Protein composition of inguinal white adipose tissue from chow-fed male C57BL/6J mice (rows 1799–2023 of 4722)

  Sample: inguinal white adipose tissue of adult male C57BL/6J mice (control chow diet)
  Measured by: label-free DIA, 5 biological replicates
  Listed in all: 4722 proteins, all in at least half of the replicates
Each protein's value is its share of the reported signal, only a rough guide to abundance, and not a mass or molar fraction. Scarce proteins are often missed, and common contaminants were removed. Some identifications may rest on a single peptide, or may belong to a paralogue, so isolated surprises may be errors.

1799. Cab39l Calcium-binding protein 39-like | 50 ppm
1800. Tbca Tubulin-specific chaperone A | 50 ppm
1801. Arsb Arylsulfatase B | 50 ppm
1802. Kyat3 Kynurenine--oxoglutarate transaminase 3 | 50 ppm
1803. Papss2 Bifunctional 3'-phosphoadenosine 5'-phosphosulfate synthase 2 | 50 ppm
1804. Map2k2 Dual specificity mitogen-activated protein kinase kinase 2 | 50 ppm
1805. Ccar1 Cell division cycle and apoptosis regulator protein 1 | 50 ppm
1806. Acp6 Lysophosphatidic acid phosphatase type 6 | 50 ppm
1807. Crlf3 Cytokine receptor-like factor 3 | 50 ppm
1808. Epx Eosinophil peroxidase | 50 ppm
1809. Polr2c DNA-directed RNA polymerase II subunit RPB3 | 50 ppm
1810. Myo1g Unconventional myosin-Ig | 50 ppm
1811. Gpat3 Glycerol-3-phosphate acyltransferase 3 | 50 ppm
1812. Usp9x Ubiquitin carboxyl-terminal hydrolase 9X | 50 ppm
1813. Nectin2 Nectin-2 | 50 ppm
1814. Actl6a Actin-like protein 6A | 50 ppm
1815. Trappc6b Trafficking protein particle complex subunit 6B | 50 ppm
1816. Vnn1 Pantetheinase | 50 ppm
1817. Asns Asparagine synthetase [glutamine-hydrolyzing] | 50 ppm
1818. Fmnl1 Formin-like protein 1 | 50 ppm
1819. Tcea1 Transcription elongation factor A protein 1 | 50 ppm
1820. Pdxdc1 Pyridoxal-dependent decarboxylase domain-containing protein 1 | 50 ppm
1821. Snrnp40 U5 small nuclear ribonucleoprotein 40 kDa protein | 50 ppm
1822. Abca6 ATP-binding cassette sub-family A member 6 | 50 ppm
1823. Atp6v1f V-type proton ATPase subunit F | 50 ppm
1824. Ap2a1 AP-2 complex subunit alpha-1 | 50 ppm
1825. Atp5me ATP synthase F(0) complex subunit e, mitochondrial | 50 ppm
1826. Ddi2 Protein DDI1 homolog 2 | 49 ppm
1827. Nit2 Omega-amidase NIT2 | 49 ppm
1828. Il16 Pro-interleukin-16 | 49 ppm
1829. Gpt2 Alanine aminotransferase 2 | 49 ppm
1830. Ago2 Protein argonaute-2 | 49 ppm
1831. Dglucy D-glutamate cyclase, mitochondrial | 49 ppm
1832. Sarnp SAP domain-containing ribonucleoprotein | 49 ppm
1833. H2-Q10 H-2 class I histocompatibility antigen, Q10 alpha chain | 49 ppm
1834. Rida 2-iminobutanoate/2-iminopropanoate deaminase | 49 ppm
1835. Pecam1 Platelet endothelial cell adhesion molecule | 49 ppm
1836. Ado 2-aminoethanethiol dioxygenase | 49 ppm
1837. Map2k6 Dual specificity mitogen-activated protein kinase kinase 6 | 49 ppm
1838. Lifr Leukemia inhibitory factor receptor | 49 ppm
1839. Dffa DNA fragmentation factor subunit alpha | 49 ppm
1840. Get4 Golgi to ER traffic protein 4 homolog | 49 ppm
1841. Snrpd3 Small nuclear ribonucleoprotein Sm D3 | 49 ppm
1842. Septin1 Septin-1 | 49 ppm
1843. Gclm Glutamate--cysteine ligase regulatory subunit | 49 ppm
1844. Sbds Ribosome maturation protein SBDS | 48 ppm
1845. Ltbp4 Latent-transforming growth factor beta-binding protein 4 | 48 ppm
1846. Pmpca Mitochondrial-processing peptidase subunit alpha | 48 ppm
1847. Ptpra Receptor-type tyrosine-protein phosphatase alpha | 48 ppm
1848. Vps36 Vacuolar protein-sorting-associated protein 36 | 48 ppm
1849. Pycr3 Pyrroline-5-carboxylate reductase 3 | 48 ppm
1850. Gbp7 Guanylate-binding protein 7 | 48 ppm
1851. Man2b2 Epididymis-specific alpha-mannosidase | 48 ppm
1852. Vamp5 Vesicle-associated membrane protein 5 | 48 ppm
1853. Rpl38 Large ribosomal subunit protein eL38 | 48 ppm
1854. Smarca5 SWI/SNF-related matrix-associated actin-dependent regulator of chromatin subfamily A member 5 | 48 ppm
1855. Fnta Protein farnesyltransferase/geranylgeranyltransferase type-1 subunit alpha | 48 ppm
1856. Git2 ARF GTPase-activating protein GIT2 | 48 ppm
1857. Gns N-acetylglucosamine-6-sulfatase | 48 ppm
1858. Top2b DNA topoisomerase 2-beta | 48 ppm
1859. Sec23ip SEC23-interacting protein | 48 ppm
1860. Creld2 Protein disulfide isomerase Creld2 | 48 ppm
1861. Iars1 Isoleucine--tRNA ligase, cytoplasmic | 48 ppm
1862. Pdcd10 Programmed cell death protein 10 | 48 ppm
1863. Trappc12 Trafficking protein particle complex subunit 12 | 48 ppm
1864. Nol3 Nucleolar protein 3 | 47 ppm
1865. Lars1 Leucine--tRNA ligase, cytoplasmic | 47 ppm
1866. Rps27 Small ribosomal subunit protein eS27 | 47 ppm
1867. Slfn5 Schlafen family member 5 | 47 ppm
1868. Myo1d Unconventional myosin-Id | 47 ppm
1869. Nipsnap2 Protein NipSnap homolog 2 | 47 ppm
1870. Serpinb8 Serpin B8 | 47 ppm
1871. Snrpf Small nuclear ribonucleoprotein F | 47 ppm
1872. Gbp6 Guanylate-binding protein 6 | 47 ppm
1873. Efr3a Protein EFR3 homolog A | 47 ppm
1874. Itpa Inosine triphosphate pyrophosphatase | 47 ppm
1875. Gmip GEM-interacting protein | 47 ppm
1876. Nomo1 BOS complex subunit NOMO1 | 47 ppm
1877. Aldh1a1 Aldehyde dehydrogenase 1A1 | 47 ppm
1878. Ptk2b Protein-tyrosine kinase 2-beta | 47 ppm
1879. Acss2 Acetyl-coenzyme A synthetase, cytoplasmic | 47 ppm
1880. Nup62 Nuclear pore glycoprotein p62 | 47 ppm
1881. Chordc1 Cysteine and histidine-rich domain-containing protein 1 | 47 ppm
1882. Galnt2 Polypeptide N-acetylgalactosaminyltransferase 2 | 47 ppm
1883. Slc25a22 Mitochondrial glutamate carrier 1 | 47 ppm
1884. Tmx4 Thioredoxin-related transmembrane protein 4 | 47 ppm
1885. Emc4 ER membrane protein complex subunit 4 | 47 ppm
1886. Cybb NADPH oxidase 2 | 47 ppm
1887. Setd3 Actin-histidine N-methyltransferase | 47 ppm
1888. Tsnax Translin-associated protein X | 47 ppm
1889. Fhip2a FHF complex subunit HOOK interacting protein 2A | 47 ppm
1890. Copg2 Coatomer subunit gamma-2 | 47 ppm
1891. Carm1 Histone-arginine methyltransferase CARM1 | 47 ppm
1892. Prkag1 5'-AMP-activated protein kinase subunit gamma-1 | 47 ppm
1893. Nup54 Nuclear pore complex protein Nup54 | 47 ppm
1894. Gapvd1 GTPase-activating protein and VPS9 domain-containing protein 1 | 47 ppm
1895. Lars2 Probable leucine--tRNA ligase, mitochondrial | 47 ppm
1896. Rabep2 Rab GTPase-binding effector protein 2 | 46 ppm
1897. Btd Biotinidase | 46 ppm
1898. Timm13 Mitochondrial import inner membrane translocase subunit Tim13 | 46 ppm
1899. Birc6 Dual E2 ubiquitin-conjugating enzyme/E3 ubiquitin-protein ligase BIRC6 | 46 ppm
1900. Rpl23a Large ribosomal subunit protein uL23 | 46 ppm
1901. Rcc1 Regulator of chromosome condensation | 46 ppm
1902. Eif5b Eukaryotic translation initiation factor 5B | 46 ppm
1903. Ptbp2 Polypyrimidine tract-binding protein 2 | 46 ppm
1904. Stk10 Serine/threonine-protein kinase 10 | 46 ppm
1905. Pitpnb Phosphatidylinositol transfer protein beta isoform | 46 ppm
1906. Lipa Lysosomal acid lipase/cholesteryl ester hydrolase | 46 ppm
1907. Parp1 Poly [ADP-ribose] polymerase 1 | 46 ppm
1908. Sh3glb2 Endophilin-B2 | 46 ppm
1909. Fbxo6 F-box only protein 6 | 46 ppm
1910. Hpf1 Histone PARylation factor 1 | 46 ppm
1911. Rufy1 RUN and FYVE domain-containing protein 1 | 46 ppm
1912. Mrpl45 Large ribosomal subunit protein mL45 | 46 ppm
1913. Klhdc7a Kelch domain-containing protein 7A | 46 ppm
1914. Stx7 Syntaxin-7 | 46 ppm
1915. Rap1gds1 Rap1 GTPase-GDP dissociation stimulator 1 | 46 ppm
1916. Drg2 Developmentally-regulated GTP-binding protein 2 | 46 ppm
1917. Stag2 Cohesin subunit SA-2 | 46 ppm
1918. Adgre5 Adhesion G protein-coupled receptor E5 | 46 ppm
1919. Fxr2 RNA-binding protein FXR2 | 45 ppm
1920. B2m Beta-2-microglobulin | 45 ppm
1921. Gss Glutathione synthetase | 45 ppm
1922. Map3k20 Mitogen-activated protein kinase kinase kinase 20 | 45 ppm
1923. Dcps m7GpppX diphosphatase | 45 ppm
1924. Pdk2 [Pyruvate dehydrogenase (acetyl-transferring)] kinase isozyme 2, mitochondrial | 45 ppm
1925. Dbh Dopamine beta-hydroxylase | 45 ppm
1926. Gusb Beta-glucuronidase | 45 ppm
1927. Stab1 Stabilin-1 | 45 ppm
1928. Srl Sarcalumenin | 45 ppm
1929. Uba5 Ubiquitin-like modifier-activating enzyme 5 | 45 ppm
1930. Naa15 N-alpha-acetyltransferase 15, NatA auxiliary subunit | 45 ppm
1931. Nudt3 Diphosphoinositol polyphosphate phosphohydrolase 1 | 45 ppm
1932. Bank1 B-cell scaffold protein with ankyrin repeats | 45 ppm
1933. Atp5mk ATP synthase F(0) complex subunit k, mitochondrial | 45 ppm
1934. Vma21 Vacuolar ATPase assembly integral membrane protein Vma21 | 45 ppm
1935. Nans N-acetylneuraminate-9-phosphate synthase | 45 ppm
1936. Rock2 Rho-associated protein kinase 2 | 45 ppm
1937. C5 Complement C5 | 45 ppm
1938. Ifi35 Interferon-induced 35 kDa protein homolog | 45 ppm
1939. Pdap1 28 kDa heat- and acid-stable phosphoprotein | 44 ppm
1940. Frg1 Protein FRG1 | 44 ppm
1941. Poglut1 Protein O-glucosyltransferase 1 | 44 ppm
1942. Mars1 Methionine--tRNA ligase, cytoplasmic | 44 ppm
1943. Marcks Myristoylated alanine-rich C-kinase substrate | 44 ppm
1944. Pef1 Peflin | 44 ppm
1945. Gmfg Glia maturation factor gamma | 44 ppm
1946. Edc4 Enhancer of mRNA-decapping protein 4 | 44 ppm
1947. Setd7 Histone-lysine N-methyltransferase SETD7 | 44 ppm
1948. Timm8a1 Mitochondrial import inner membrane translocase subunit Tim8 A | 44 ppm
1949. Prpsap2 Phosphoribosyl pyrophosphate synthase-associated protein 2 | 44 ppm
1950. Ndufa5 NADH dehydrogenase [ubiquinone] 1 alpha subcomplex subunit 5 | 44 ppm
1951. As3mt Arsenite methyltransferase | 44 ppm
1952. Akr1b8 Aldose reductase-related protein 2 | 44 ppm
1953. Stk24 Serine/threonine-protein kinase 24 | 44 ppm
1954. Stim1 Stromal interaction molecule 1 | 44 ppm
1955. P01786 Ig heavy chain V region MOPC 47A | 44 ppm
1956. Ctps2 CTP synthase 2 | 44 ppm
1957. Tom1 Target of Myb1 membrane trafficking protein | 44 ppm
1958. Srp54 Signal recognition particle subunit SRP54 | 44 ppm
1959. P18528 Ig heavy chain V region 6.96 | 44 ppm
1960. Nme3 Nucleoside diphosphate kinase 3 | 44 ppm
1961. Ass1 Argininosuccinate synthase | 44 ppm
1962. Arglu1 Arginine and glutamate-rich protein 1 | 44 ppm
1963. Dnajb11 DnaJ homolog subfamily B member 11 | 44 ppm
1964. C1ra Complement C1r-A subcomponent | 44 ppm
1965. Mtx2 Metaxin-2 | 44 ppm
1966. Urod Uroporphyrinogen decarboxylase | 44 ppm
1967. Esyt2 Extended synaptotagmin-2 | 44 ppm
1968. Gls Glutaminase kidney isoform, mitochondrial | 44 ppm
1969. Nudcd2 NudC domain-containing protein 2 | 44 ppm
1970. Tial1 Nucleolysin TIAR | 44 ppm
1971. Q8VE95 UPF0598 protein C8orf82 homolog | 44 ppm
1972. Pde3b cGMP-inhibited 3',5'-cyclic phosphodiesterase 3B | 44 ppm
1973. Masp2 Mannan-binding lectin serine protease 2 | 44 ppm
1974. Atg7 Ubiquitin-like modifier-activating enzyme ATG7 | 44 ppm
1975. Pnpo Pyridoxine-5'-phosphate oxidase | 44 ppm
1976. Cd79a B-cell antigen receptor complex-associated protein alpha chain | 44 ppm
1977. Tbc1d17 TBC1 domain family member 17 | 43 ppm
1978. Snrpa U1 small nuclear ribonucleoprotein A | 43 ppm
1979. Uba3 NEDD8-activating enzyme E1 catalytic subunit | 43 ppm
1980. Prkch Protein kinase C eta type | 43 ppm, found in 3 of 5
1981. Rragc Ras-related GTP-binding protein C | 43 ppm
1982. Vasp Vasodilator-stimulated phosphoprotein | 43 ppm
1983. Ehhadh Peroxisomal bifunctional enzyme | 43 ppm
1984. Hdgfl2 Hepatoma-derived growth factor-related protein 2 | 43 ppm
1985. Ctsa Lysosomal protective protein | 43 ppm
1986. Cdk5rap3 CDK5 regulatory subunit-associated protein 3 | 43 ppm
1987. Huwe1 E3 ubiquitin-protein ligase HUWE1 | 43 ppm
1988. Snap29 Synaptosomal-associated protein 29 | 43 ppm
1989. Lamtor3 Ragulator complex protein LAMTOR3 | 43 ppm
1990. Hs1bp3 HCLS1-binding protein 3 | 43 ppm
1991. Rab4b Ras-related protein Rab-4B | 43 ppm
1992. Rabggta Geranylgeranyl transferase type-2 subunit alpha | 43 ppm
1993. Alcam CD166 antigen | 43 ppm
1994. Emc1 ER membrane protein complex subunit 1 | 43 ppm
1995. Cd5l CD5 antigen-like | 43 ppm
1996. Zmpste24 CAAX prenyl protease 1 homolog | 43 ppm
1997. Nudt16 U8 snoRNA-decapping enzyme | 43 ppm
1998. Ddx21 Nucleolar RNA helicase 2 | 43 ppm
1999. Ptpn1 Tyrosine-protein phosphatase non-receptor type 1 | 43 ppm
2000. Sspn Sarcospan | 43 ppm
2001. Arxes1/Arxes2 Adipocyte-related X-chromosome expressed sequence 1 | 43 ppm
2002. Ubfd1 Ubiquitin domain-containing protein UBFD1 | 43 ppm
2003. Kdsr 3-ketodihydrosphingosine reductase | 43 ppm
2004. D3Ertd751e UPF0462 protein C4orf33 homolog | 43 ppm
2005. Lnpk Endoplasmic reticulum junction formation protein lunapark | 43 ppm
2006. Myh6 Myosin-6 | 43 ppm
2007. Manf Mesencephalic astrocyte-derived neurotrophic factor | 42 ppm
2008. Pcyt2 Ethanolamine-phosphate cytidylyltransferase | 42 ppm
2009. Slc25a35 Solute carrier family 25 member 35 | 42 ppm
2010. Tmem135 Transmembrane protein 135 | 42 ppm
2011. Apoc3 Apolipoprotein C-III | 42 ppm
2012. Cpped1 Serine/threonine-protein phosphatase CPPED1 | 42 ppm
2013. Tmem19 Transmembrane protein 19 | 42 ppm
2014. Gcn1 Stalled ribosome sensor GCN1 | 42 ppm
2015. Dlg1 Disks large homolog 1 | 42 ppm
2016. Map4 Microtubule-associated protein 4 | 42 ppm
2017. Bphl Serine hydrolase BPHL | 42 ppm
2018. Acyp1 Acylphosphatase-1 | 42 ppm
2019. Npepl1 Probable aminopeptidase NPEPL1 | 42 ppm
2020. Coq7 NADPH-dependent 3-demethoxyubiquinone 3-hydroxylase, mitochondrial | 42 ppm
2021. Vps4a Vacuolar protein sorting-associated protein 4A | 42 ppm
2022. Acox3 Peroxisomal acyl-coenzyme A oxidase 3 | 42 ppm
2023. Itga5 Integrin alpha-5 | 42 ppm